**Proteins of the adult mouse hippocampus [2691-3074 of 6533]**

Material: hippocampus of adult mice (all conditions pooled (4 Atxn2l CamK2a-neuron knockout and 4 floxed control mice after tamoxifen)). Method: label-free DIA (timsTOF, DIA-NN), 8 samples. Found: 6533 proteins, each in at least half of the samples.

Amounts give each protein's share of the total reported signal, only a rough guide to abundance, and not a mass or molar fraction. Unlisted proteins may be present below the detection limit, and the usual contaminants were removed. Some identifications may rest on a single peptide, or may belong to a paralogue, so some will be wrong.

| Rank | Symbol | Name | Matched species | Share (ppm) | Found in |
| --- | --- | --- | --- | --- | --- |
| 2691 | SYT3 |  |  | 40 | 8/8 |
| 2692 | TMED8 |  |  | 40 | 8/8 |
| 2693 | PEX14 |  |  | 40 | 8/8 |
| 2694 | TRIM46 |  |  | 40 | 8/8 |
| 2695 | ZNF638 |  |  | 40 | 8/8 |
| 2696 | CTSZ |  |  | 40 | 8/8 |
| 2697 | HCN2 |  |  | 40 | 8/8 |
| 2698 | PUM2 |  |  | 40 | 8/8 |
| 2699 | POLDIP3 |  |  | 40 | 8/8 |
| 2700 | GBE1 |  |  | 40 | 8/8 |
| 2701 | JAK1 |  |  | 40 | 8/8 |
| 2702 | PITPNM2 |  |  | 40 | 8/8 |
| 2703 | PLXNC1 |  |  | 40 | 8/8 |
| 2704 | VPS13D |  |  | 40 | 8/8 |
| 2705 | PI4K2A |  |  | 40 | 8/8 |
| 2706 | SMIM12 |  |  | 40 | 4/8 |
| 2707 | KCND3 |  |  | 40 | 8/8 |
| 2708 | BCAS3 |  |  | 40 | 8/8 |
| 2709 | CARS1 |  |  | 40 | 8/8 |
| 2710 | SEC63 |  |  | 40 | 8/8 |
| 2711 | RAB3IP |  |  | 40 | 8/8 |
| 2712 | ADNP |  |  | 40 | 8/8 |
| 2713 | SF3B6 |  |  | 40 | 8/8 |
| 2714 | SYAP1 |  |  | 40 | 8/8 |
| 2715 | KCNAB1 |  |  | 40 | 8/8 |
| 2716 | OCIAD1 |  |  | 40 | 8/8 |
| 2717 | GABARAP |  |  | 40 | 8/8 |
| 2718 | MTOR |  |  | 40 | 8/8 |
| 2719 | AKAP10 |  |  | 40 | 8/8 |
| 2720 | PIGK |  |  | 40 | 8/8 |
| 2721 | VIP |  |  | 40 | 8/8 |
| 2722 | FAM171B | Protein FAM171B isoform X2 | Erinaceus europaeus | 40 | 8/8 |
| 2723 | BCR |  |  | 40 | 8/8 |
| 2724 | ITSN2 |  |  | 40 | 8/8 |
| 2725 | SRPRA |  |  | 40 | 8/8 |
| 2726 | GFM1 |  |  | 40 | 8/8 |
| 2727 | VPS13A |  |  | 40 | 8/8 |
| 2728 | PCBD1 |  |  | 40 | 8/8 |
| 2729 | UGGT1 |  |  | 40 | 8/8 |
| 2730 | PIGT |  |  | 40 | 7/8 |
| 2731 | EIF1B |  |  | 40 | 8/8 |
| 2732 | NAA30 |  |  | 40 | 8/8 |
| 2733 | APLP1 |  |  | 40 | 8/8 |
| 2734 | HECTD1 |  |  | 39 | 8/8 |
| 2735 | GSPT2 |  |  | 39 | 8/8 |
| 2736 | ACSL3 |  |  | 39 | 8/8 |
| 2737 | FERMT3 |  |  | 39 | 8/8 |
| 2738 | TBC1D7 |  |  | 39 | 8/8 |
| 2739 | BAG5 |  |  | 39 | 8/8 |
| 2740 | EMC7 |  |  | 39 | 8/8 |
| 2741 | BRINP1 |  |  | 39 | 8/8 |
| 2742 | CHL1 |  |  | 39 | 8/8 |
| 2743 | SH3KBP1 |  |  | 39 | 8/8 |
| 2744 | CPEB3 |  |  | 39 | 8/8 |
| 2745 | PRPF40A |  |  | 39 | 8/8 |
| 2746 | WDFY3 |  |  | 39 | 8/8 |
| 2747 | ARL8A |  |  | 39 | 8/8 |
| 2748 | LAMP1 |  |  | 39 | 7/8 |
| 2749 | OSBPL6 |  |  | 39 | 8/8 |
| 2750 | MAGI3 |  |  | 39 | 8/8 |
| 2751 | WASHC4 |  |  | 39 | 8/8 |
| 2752 | RAD21 |  |  | 39 | 8/8 |
| 2753 | TJP2 |  |  | 39 | 8/8 |
| 2754 | TRAPPC3 |  |  | 39 | 8/8 |
| 2755 | TTC9 |  |  | 39 | 8/8 |
| 2756 | MTMR9 |  |  | 39 | 8/8 |
| 2757 | PLCD1 |  |  | 39 | 8/8 |
| 2758 | CHMP5 |  |  | 39 | 8/8 |
| 2759 | IK |  |  | 39 | 8/8 |
| 2760 | ASPH |  |  | 39 | 8/8 |
| 2761 | MPRIP |  |  | 39 | 8/8 |
| 2762 | VPS37B |  |  | 39 | 8/8 |
| 2763 | HSBP1 |  |  | 39 | 8/8 |
| 2764 | FRMD8 |  |  | 39 | 8/8 |
| 2765 | ITIH2 |  |  | 39 | 8/8 |
| 2766 | ALPL |  |  | 39 | 8/8 |
| 2767 | HEBP1 |  |  | 39 | 8/8 |
| 2768 | TSG101 |  |  | 39 | 8/8 |
| 2769 | HID1 |  |  | 39 | 8/8 |
| 2770 | MEMO1 |  |  | 39 | 8/8 |
| 2771 | SEC62 |  |  | 39 | 8/8 |
| 2772 | CNN1 |  |  | 39 | 8/8 |
| 2773 | GORASP2 |  |  | 39 | 8/8 |
| 2774 | RAB22A |  |  | 39 | 8/8 |
| 2775 | ZNF330 |  |  | 39 | 8/8 |
| 2776 | RAB4A |  |  | 39 | 8/8 |
| 2777 | ARHGEF11 |  |  | 38 | 8/8 |
| 2778 | FABP7 |  |  | 38 | 8/8 |
| 2779 | GNPDA1 |  |  | 38 | 8/8 |
| 2780 | SF3A1 |  |  | 38 | 8/8 |
| 2781 | RNF13 |  |  | 38 | 8/8 |
| 2782 | HACL1 |  |  | 38 | 4/8 |
| 2783 | AK2 |  |  | 38 | 8/8 |
| 2784 | C2CD4C |  |  | 38 | 8/8 |
| 2785 | PRPF4 |  |  | 38 | 8/8 |
| 2786 | DSTYK |  |  | 38 | 7/8 |
| 2787 | SMG7 |  |  | 38 | 8/8 |
| 2788 | C2CD5 |  |  | 38 | 8/8 |
| 2789 | SMAD2 |  |  | 38 | 8/8 |
| 2790 | SNX30 |  |  | 38 | 8/8 |
| 2791 | NUMB |  |  | 38 | 8/8 |
| 2792 | HSD17B8 |  |  | 38 | 8/8 |
| 2793 | DYNC2H1 |  |  | 38 | 8/8 |
| 2794 | EMC2 |  |  | 38 | 8/8 |
| 2795 | HDHD3 |  |  | 38 | 7/8 |
| 2796 | PIP4P1 |  |  | 38 | 8/8 |
| 2797 | LPP |  |  | 38 | 8/8 |
| 2798 | TBPL1 |  |  | 38 | 8/8 |
| 2799 | UBAC1 |  |  | 38 | 8/8 |
| 2800 | PLEKHA5 |  |  | 38 | 8/8 |
| 2801 | MTDH |  |  | 38 | 8/8 |
| 2802 | SLC39A10 |  |  | 38 | 8/8 |
| 2803 | FGB |  |  | 38 | 8/8 |
| 2804 | SPARCL1 |  |  | 38 | 8/8 |
| 2805 | LYSMD2 |  |  | 38 | 8/8 |
| 2806 | OSBPL9 |  |  | 38 | 8/8 |
| 2807 | FSD1L |  |  | 38 | 8/8 |
| 2808 | EMC3 |  |  | 38 | 8/8 |
| 2809 | TSN |  |  | 38 | 8/8 |
| 2810 | UBE4B |  |  | 38 | 8/8 |
| 2811 | MTA1 |  |  | 38 | 8/8 |
| 2812 | HNMT |  |  | 38 | 7/8 |
| 2813 | BUD31 |  |  | 38 | 8/8 |
| 2814 | FN1 |  |  | 38 | 8/8 |
| 2815 | PLXND1 |  |  | 38 | 8/8 |
| 2816 | SHISA6 |  |  | 38 | 8/8 |
| 2817 | TTYH1 |  |  | 38 | 8/8 |
| 2818 | TNPO2 |  |  | 38 | 8/8 |
| 2819 | AGPAT5 |  |  | 38 | 6/8 |
| 2820 | PAM |  |  | 37 | 8/8 |
| 2821 | TAF15 |  |  | 37 | 8/8 |
| 2822 | SSBP1 |  |  | 37 | 8/8 |
| 2823 | TPM4 |  |  | 37 | 7/8 |
| 2824 | SLC9A6 |  |  | 37 | 8/8 |
| 2825 | CHMP6 |  |  | 37 | 8/8 |
| 2826 | TRAPPC12 |  |  | 37 | 8/8 |
| 2827 | JAKMIP2 |  |  | 37 | 8/8 |
| 2828 | NLGN1 |  |  | 37 | 8/8 |
| 2829 | TIMM10B |  |  | 37 | 8/8 |
| 2830 | ASAH1 |  |  | 37 | 8/8 |
| 2831 | PTPN4 |  |  | 37 | 8/8 |
| 2832 | EIF5B |  |  | 37 | 8/8 |
| 2833 | CDK16 |  |  | 37 | 8/8 |
| 2834 | SFXN2 |  |  | 37 | 8/8 |
| 2835 | NHSL1 |  |  | 37 | 7/8 |
| 2836 | PELO |  |  | 37 | 8/8 |
| 2837 | DNAJC7 |  |  | 37 | 8/8 |
| 2838 | SRSF6 |  |  | 37 | 8/8 |
| 2839 | SH2D5 |  |  | 37 | 8/8 |
| 2840 | BZW1 |  |  | 37 | 8/8 |
| 2841 | ATAD3A |  |  | 37 | 8/8 |
| 2842 | FGF1 |  |  | 37 | 8/8 |
| 2843 | SHISA4 |  |  | 37 | 8/8 |
| 2844 | NKIRAS1 |  |  | 37 | 8/8 |
| 2845 | PEX5 |  |  | 37 | 8/8 |
| 2846 | C1orf198 | Chromosome 1 open reading frame 198 | Moschus moschiferus | 37 | 8/8 |
| 2847 | CUEDC2 |  |  | 37 | 8/8 |
| 2848 | PHF6 |  |  | 37 | 8/8 |
| 2849 | BRCC3 |  |  | 37 | 8/8 |
| 2850 | CCNY |  |  | 37 | 8/8 |
| 2851 | PLPPR2 |  |  | 37 | 8/8 |
| 2852 | CDK5R2 |  |  | 37 | 8/8 |
| 2853 | CLUH |  |  | 37 | 8/8 |
| 2854 | FMN2 |  |  | 37 | 8/8 |
| 2855 | CBARP |  |  | 37 | 8/8 |
| 2856 | TIA1 |  |  | 37 | 8/8 |
| 2857 | MOBP |  |  | 37 | 8/8 |
| 2858 | HDDC2 |  |  | 37 | 8/8 |
| 2859 | SMC3 |  |  | 37 | 8/8 |
| 2860 | CLPTM1 |  |  | 37 | 8/8 |
| 2861 | SART1 |  |  | 37 | 8/8 |
| 2862 | DHRS11 |  |  | 37 | 8/8 |
| 2863 | GDAP2 |  |  | 36 | 8/8 |
| 2864 | GCN1 |  |  | 36 | 8/8 |
| 2865 | FNTA |  |  | 36 | 8/8 |
| 2866 | PACSIN3 |  |  | 36 | 8/8 |
| 2867 | ANLN |  |  | 36 | 8/8 |
| 2868 | CFAP418 | Cilia- and flagella-associated protein 418 | Canis lupus | 36 | 8/8 |
| 2869 | PEAK1 |  |  | 36 | 8/8 |
| 2870 | SMAD4 |  |  | 36 | 8/8 |
| 2871 | UNC5C |  |  | 36 | 8/8 |
| 2872 | PIKFYVE |  |  | 36 | 8/8 |
| 2873 | BCL7A |  |  | 36 | 7/8 |
| 2874 | FGA |  |  | 36 | 8/8 |
| 2875 | DYRK1A |  |  | 36 | 8/8 |
| 2876 | SRP19 |  |  | 36 | 8/8 |
| 2877 | ARID1A |  |  | 36 | 8/8 |
| 2878 | UBE2J1 |  |  | 36 | 8/8 |
| 2879 | PLD3 |  |  | 36 | 8/8 |
| 2880 | PLCB3 |  |  | 36 | 8/8 |
| 2881 | U2SURP |  |  | 36 | 8/8 |
| 2882 | MIGA2 |  |  | 36 | 8/8 |
| 2883 | MT-CO1 |  |  | 36 | 8/8 |
| 2884 | SCN3B |  |  | 36 | 8/8 |
| 2885 | HNRNPH2 |  |  | 36 | 8/8 |
| 2886 | CDK18 |  |  | 36 | 8/8 |
| 2887 | USP19 |  |  | 36 | 8/8 |
| 2888 | GRM8 |  |  | 36 | 8/8 |
| 2889 | PPIP5K1 |  |  | 36 | 8/8 |
| 2890 | STK4 |  |  | 36 | 8/8 |
| 2891 | IBA57 |  |  | 36 | 7/8 |
| 2892 | SELENOF |  |  | 36 | 8/8 |
| 2893 | STK25 |  |  | 36 | 8/8 |
| 2894 | DNAJB14 |  |  | 36 | 8/8 |
| 2895 | FBXO3 |  |  | 36 | 7/8 |
| 2896 | VPS35L |  |  | 36 | 8/8 |
| 2897 | NCK1 |  |  | 35 | 8/8 |
| 2898 | APPL2 |  |  | 35 | 8/8 |
| 2899 | ISCA2 |  |  | 35 | 8/8 |
| 2900 | PDLIM5 |  |  | 35 | 8/8 |
| 2901 | TCP11L1 |  |  | 35 | 8/8 |
| 2902 | ELAC2 |  |  | 35 | 8/8 |
| 2903 | TDRKH |  |  | 35 | 8/8 |
| 2904 | ESYT1 |  |  | 35 | 8/8 |
| 2905 | PCBP3 |  |  | 35 | 8/8 |
| 2906 | ATRX |  |  | 35 | 8/8 |
| 2907 | AP4B1 |  |  | 35 | 7/8 |
| 2908 | SSRP1 |  |  | 35 | 8/8 |
| 2909 | RGS17 |  |  | 35 | 8/8 |
| 2910 | TANC1 |  |  | 35 | 8/8 |
| 2911 | FBL |  |  | 35 | 8/8 |
| 2912 | PITPNM3 |  |  | 35 | 8/8 |
| 2913 | TRMT5 |  |  | 35 | 7/8 |
| 2914 | PPIL1 |  |  | 35 | 8/8 |
| 2915 | EIF2B3 |  |  | 35 | 8/8 |
| 2916 | CDC16 |  |  | 35 | 8/8 |
| 2917 | ASIC1 |  |  | 35 | 8/8 |
| 2918 | PAPSS1 |  |  | 35 | 8/8 |
| 2919 | CEPT1 |  |  | 35 | 8/8 |
| 2920 | FRMD4A |  |  | 35 | 8/8 |
| 2921 | AMER2 |  |  | 35 | 8/8 |
| 2922 | CTR9 |  |  | 35 | 8/8 |
| 2923 | RPS6KB1 |  |  | 35 | 8/8 |
| 2924 | MTA2 |  |  | 35 | 8/8 |
| 2925 | NF2 |  |  | 35 | 8/8 |
| 2926 | FNTB |  |  | 35 | 8/8 |
| 2927 | SLC25A42 |  |  | 35 | 8/8 |
| 2928 | UBE2L3 |  |  | 35 | 8/8 |
| 2929 | COPZ1 |  |  | 35 | 8/8 |
| 2930 | LAMTOR1 |  |  | 35 | 8/8 |
| 2931 | RBM25 |  |  | 35 | 8/8 |
| 2932 | CDC73 |  |  | 35 | 8/8 |
| 2933 | KIFAP3 |  |  | 34 | 8/8 |
| 2934 | SEMA7A |  |  | 34 | 8/8 |
| 2935 | PPP4R4 |  |  | 34 | 8/8 |
| 2936 | CFDP1 |  |  | 34 | 8/8 |
| 2937 | CMIP |  |  | 34 | 8/8 |
| 2938 | DGKH |  |  | 34 | 8/8 |
| 2939 | MSRB2 |  |  | 34 | 8/8 |
| 2940 | RALGAPB |  |  | 34 | 8/8 |
| 2941 | ZEB2 |  |  | 34 | 8/8 |
| 2942 | SQSTM1 |  |  | 34 | 8/8 |
| 2943 | TTC5 |  |  | 34 | 8/8 |
| 2944 | WDR91 |  |  | 34 | 8/8 |
| 2945 | PLCH1 |  |  | 34 | 7/8 |
| 2946 | PRRC2A |  |  | 34 | 8/8 |
| 2947 | PANK4 |  |  | 34 | 8/8 |
| 2948 | MRPL43 |  |  | 34 | 8/8 |
| 2949 | SON |  |  | 34 | 8/8 |
| 2950 | CHGA |  |  | 34 | 8/8 |
| 2951 | CNTNAP4 |  |  | 34 | 8/8 |
| 2952 | CYB5A |  |  | 34 | 7/8 |
| 2953 | DRAP1 |  |  | 34 | 8/8 |
| 2954 | LZTFL1 |  |  | 34 | 8/8 |
| 2955 | USP32 |  |  | 34 | 8/8 |
| 2956 | RBBP7 |  |  | 34 | 8/8 |
| 2957 | LRFN1 |  |  | 34 | 8/8 |
| 2958 | DHRS4 |  |  | 34 | 8/8 |
| 2959 | PEF1 |  |  | 34 | 8/8 |
| 2960 | ATP6V1B1 |  |  | 34 | 4/8 |
| 2961 | UBL4A |  |  | 34 | 8/8 |
| 2962 | NCLN |  |  | 34 | 8/8 |
| 2963 | SNRNP40 |  |  | 34 | 8/8 |
| 2964 | RPS6KA5 |  |  | 34 | 8/8 |
| 2965 | ATP13A1 |  |  | 34 | 8/8 |
| 2966 | RNF2 |  |  | 34 | 8/8 |
| 2967 | FMNL1 |  |  | 34 | 8/8 |
| 2968 | PBX1 |  |  | 34 | 8/8 |
| 2969 | TACC2 |  |  | 34 | 8/8 |
| 2970 | CTPS1 |  |  | 34 | 8/8 |
| 2971 | GALK2 |  |  | 34 | 6/8 |
| 2972 | HOOK1 |  |  | 34 | 8/8 |
| 2973 | UBR1 |  |  | 33 | 8/8 |
| 2974 | MBNL2 |  |  | 33 | 8/8 |
| 2975 | CLPB |  |  | 33 | 8/8 |
| 2976 | POLR2I |  |  | 33 | 8/8 |
| 2977 | fam234a | Family with sequence similarity 234 member A | Myripristis murdjan | 33 | 8/8 |
| 2978 | NUDT9 |  |  | 33 | 8/8 |
| 2979 | NUMA1 |  |  | 33 | 8/8 |
| 2980 | WIPF3 |  |  | 33 | 6/8 |
| 2981 | PTPN9 |  |  | 33 | 8/8 |
| 2982 | DMWD |  |  | 33 | 8/8 |
| 2983 | TIAM2 |  |  | 33 | 8/8 |
| 2984 | COPG1 |  |  | 33 | 8/8 |
| 2985 | FNBP1L |  |  | 33 | 8/8 |
| 2986 | TUBGCP3 |  |  | 33 | 8/8 |
| 2987 | RALY |  |  | 33 | 8/8 |
| 2988 | NUDT5 |  |  | 33 | 8/8 |
| 2989 | DNAJC16 |  |  | 33 | 8/8 |
| 2990 | AKR7A2 |  |  | 33 | 8/8 |
| 2991 | RPRD2 |  |  | 33 | 8/8 |
| 2992 | ITCH |  |  | 33 | 8/8 |
| 2993 | GFPT1 |  |  | 33 | 8/8 |
| 2994 | COQ6 |  |  | 33 | 8/8 |
| 2995 | KCNB1 |  |  | 33 | 8/8 |
| 2996 | COQ8A |  |  | 33 | 8/8 |
| 2997 | CPLX3 |  |  | 33 | 8/8 |
| 2998 | RCN1 |  |  | 33 | 8/8 |
| 2999 | COMMD9 |  |  | 33 | 8/8 |
| 3000 | ACADSB |  |  | 33 | 8/8 |
| 3001 | COPS7B |  |  | 33 | 8/8 |
| 3002 | RPS6KA2 |  |  | 33 | 8/8 |
| 3003 | EPS15 |  |  | 33 | 8/8 |
| 3004 | BCKDHB |  |  | 33 | 8/8 |
| 3005 | MIA3 |  |  | 33 | 7/8 |
| 3006 | NOP16 |  |  | 33 | 8/8 |
| 3007 | VWA5A |  |  | 33 | 8/8 |
| 3008 | DNAL4 |  |  | 33 | 8/8 |
| 3009 | MTUS2 |  |  | 33 | 8/8 |
| 3010 | TSPAN5 |  |  | 33 | 8/8 |
| 3011 | PRELP |  |  | 32 | 8/8 |
| 3012 | STX5 |  |  | 32 | 8/8 |
| 3013 | HECTD3 |  |  | 32 | 8/8 |
| 3014 | RBBP4 |  |  | 32 | 8/8 |
| 3015 | RPL38 |  |  | 32 | 8/8 |
| 3016 | CNN2 |  |  | 32 | 8/8 |
| 3017 | ARL6 |  |  | 32 | 8/8 |
| 3018 | LAMA1 |  |  | 32 | 8/8 |
| 3019 | NPL |  |  | 32 | 8/8 |
| 3020 | ZBTB18 |  |  | 32 | 8/8 |
| 3021 | CSDC2 |  |  | 32 | 8/8 |
| 3022 | BTBD8 |  |  | 32 | 6/8 |
| 3023 | QRSL1 |  |  | 32 | 8/8 |
| 3024 | PRKAA1 |  |  | 32 | 8/8 |
| 3025 | NUP214 |  |  | 32 | 8/8 |
| 3026 | LYSMD1 |  |  | 32 | 8/8 |
| 3027 | SYT13 |  |  | 32 | 8/8 |
| 3028 | COL4A2 |  |  | 32 | 8/8 |
| 3029 | GOLGA7 |  |  | 32 | 8/8 |
| 3030 | GID8 |  |  | 32 | 8/8 |
| 3031 | CSRP2 |  |  | 32 | 8/8 |
| 3032 | LMO7 |  |  | 32 | 8/8 |
| 3033 | RIPOR1 |  |  | 32 | 8/8 |
| 3034 | CEP170B | Centrosomal protein 170B | Oncorhynchus kisutch | 32 | 8/8 |
| 3035 | PIP5K1A |  |  | 32 | 8/8 |
| 3036 | KSR2 |  |  | 32 | 8/8 |
| 3037 | ROCK1 |  |  | 32 | 8/8 |
| 3038 | SPOCK2 |  |  | 32 | 8/8 |
| 3039 | SLC24A3 |  |  | 32 | 8/8 |
| 3040 | WWP1 |  |  | 32 | 8/8 |
| 3041 | PPTC7 |  |  | 32 | 8/8 |
| 3042 | PRDX4 |  |  | 32 | 8/8 |
| 3043 | AKR1B15 |  |  | 32 | 8/8 |
| 3044 | PDPR |  |  | 32 | 8/8 |
| 3045 | SORL1 |  |  | 32 | 8/8 |
| 3046 | AKT2 |  |  | 32 | 8/8 |
| 3047 | SKIC8 |  |  | 32 | 8/8 |
| 3048 | NUP98 |  |  | 32 | 8/8 |
| 3049 | PTBP1 |  |  | 32 | 8/8 |
| 3050 | ATP12A |  |  | 32 | 8/8 |
| 3051 | NUP93 |  |  | 32 | 8/8 |
| 3052 | CYTH2 |  |  | 32 | 8/8 |
| 3053 | PRRC2C |  |  | 32 | 8/8 |
| 3054 | NT5M |  |  | 32 | 8/8 |
| 3055 | CARM1 |  |  | 32 | 8/8 |
| 3056 | CAMTA2 |  |  | 32 | 8/8 |
| 3057 | GALNT16 |  |  | 32 | 8/8 |
| 3058 | PTRH1 |  |  | 31 | 8/8 |
| 3059 | DEK |  |  | 31 | 8/8 |
| 3060 | HECW1 |  |  | 31 | 8/8 |
| 3061 | LAMA2 |  |  | 31 | 8/8 |
| 3062 | PDS5B |  |  | 31 | 8/8 |
| 3063 | MID1IP1 |  |  | 31 | 8/8 |
| 3064 | GPCPD1 |  |  | 31 | 8/8 |
| 3065 | HS1BP3 |  |  | 31 | 8/8 |
| 3066 | PPP2R5B |  |  | 31 | 8/8 |
| 3067 | NETO1 |  |  | 31 | 8/8 |
| 3068 | AAMDC |  |  | 31 | 8/8 |
| 3069 | BOD1 |  |  | 31 | 8/8 |
| 3070 | CYP46A1 |  |  | 31 | 8/8 |
| 3071 | SCCPDH |  |  | 31 | 8/8 |
| 3072 | TRIP12 |  |  | 31 | 8/8 |
| 3073 | ATP5MK |  |  | 31 | 8/8 |
| 3074 | NEO1 |  |  | 31 | 8/8 |